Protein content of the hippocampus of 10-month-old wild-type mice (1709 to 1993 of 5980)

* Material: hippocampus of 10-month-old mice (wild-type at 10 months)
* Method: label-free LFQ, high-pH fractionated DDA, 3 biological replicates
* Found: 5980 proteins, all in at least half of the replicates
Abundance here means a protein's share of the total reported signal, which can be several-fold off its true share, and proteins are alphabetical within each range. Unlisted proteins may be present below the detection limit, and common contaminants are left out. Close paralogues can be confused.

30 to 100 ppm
* Abcb7
* Abhd16a
* Acad10
* Acadsb
* Acan
* Acot11
* Acp1
* Acsl3
* Adam10
* Adam11
* Adss1
* Agfg1
* Ajm1
* Aldh1a1
* Aldh3a2
* Alyref/Alyref2
* Anxa2
* Ap3s1
* Apex1
* Aplp1
* Arf4
* Arfgef3
* Arhgap39
* Arl6ip1
* Armc6
* Asah1
* Asl
* Atad1
* Atp6ap2
* Bcap31
* Bcas3
* Blvra
* Bri3bp
* Btbd17
* Bzw1
* Cacna1a
* Cacnb4
* Cadps2
* Camkk2
* Camsap3
* Capn1
* Capn5
* Capns1
* Caprin1
* Cars1
* Cat
* Cavin1
* Cbr3
* Cbx3
* Ccdc6
* Cdkl5
* Cep170
* Clpp
* Clptm1
* Cmas
* Cnih2
* Cnot1
* Cntfr
* Copg1
* Coq6
* Cox6a1
* Cox7a2l
* Cpne1
* Crat
* Crk
* Cryz
* Csnk1d
* Cstb
* Ctnnd1
* Dars2
* Dcps
* Ddx19a
* Decr1
* Dip2c
* Diras1
* Dnajb6
* Dock3
* Drg2
* Dync1i2
* Ecpas
* Eif3h
* Eif4g2
* Eif4g3
* Eif5
* Elfn2
* Emc1
* Enah
* Enpp6
* Ergic1
* Erp29
* Erp44
* Exoc1
* Exoc3
* Exoc4
* Exoc5
* Exoc8
* Exog
* Fabp7
* Faf2
* Fam13c
* Fgd1
* Fgf12
* Fkbp8
* Flnb
* Frrs1l
* Fsd1
* Fxyd6
* G3bp1
* Gabrg2
* Gapvd1
* Gcc2
* Gcn1
* Gdpd1
* Gldc
* Glrx
* Gmds
* Gnai3
* Gnpda1
* Gorasp2
* Gpc4
* Grm1
* Gucy1a2
* Hcfc1
* Hcn1
* Hebp1
* Hint2
* Hnrnpdl
* Hsd17b8
* Hsdl1
* Hycc2
* Ide
* Impdh2
* Inf2
* Iqsec3
* Isoc2a
* Ist1
* Itgav
* Itgb1
* Kctd16
* Kit
* Kpna3
* Kras
* Lama5
* Lamp1
* Larp1
* Lcmt1
* Lcp1
* Letmd1
* Lnpep
* Lrpap1
* Lypla1
* M6pr
* Mark1
* Mark4
* Mcts1
* Me2
* Micu3
* Mmut
* Mpp1
* Mrps30
* Mtdh
* Mtmr1
* Naa15
* Nif3l1
* Nisch
* Nop58
* Nrn1
* Nucb1
* Nudt11/Nudt10
* Numa1
* Nup155
* Nup93
* Nutf2
* Nwd2
* Oga
* Olfm1
* Pak2
* Pdk2
* Pepd
* Pfas
* Pik3r4
* Plch2
* Plcl1
* Plcl2
* Pmm1
* Pmpca
* Pnkd
* Ppp6c
* Prkaca
* Prrt1
* Prrt3
* Psd
* Psmd14
* Psmd8
* Psme1
* Ptges2
* Ptk2
* Ptpn9
* Pycr2
* Qars1
* Rab4b
* Rab5b
* Rabep1
* Rabgap1
* Ranbp2
* Rangap1
* Rasgrf1
* Rbbp7
* Rgs7bp
* Rheb
* RO60
* Rpl35a
* Rpl38
* Rps15
* Rps24
* Rras2
* Rrbp1
* RTRAF
* S100a13
* Sae1
* Sdhd
* Sec24c
* Sec61b
* Setd7
* Sf3a1
* Sf3b2
* Sgta
* Sh3bgrl
* Sh3gl1
* Sh3gl3
* Slc25a1
* Slc25a46
* Slc27a4
* Slc6a7
* Smap2
* Snrnp70
* Snrpb
* Snx3
* Snx4
* Snx5
* Sorbs1
* Sord
* Spag9
* Specc1
* Sphkap
* Srm
* Stk24
* Strn3
* Stxbp6
* Sub1
* Suclg2
* Sypl1
* Tagln
* Tanc2
* Tars3
* Tbck
* Tfrc
* Tiprl
* Tjp1
* Tmed2
* Tmed7
* Tmem256
* Tmsb4x
* Tmx3
* Tnpo3
* Tom1
* Top2b
* Tpd52l2
* Tpp1
* Trim46
* Tsn
* Txnl1
* Uba3
* Uba5
* Ubap2l
* Ube2k
* Ube3a
* Ubqln1
* Vps13a
* Vps51
* Vps53
* Wbp2
* Wdfy3
* Zfr
* Zyx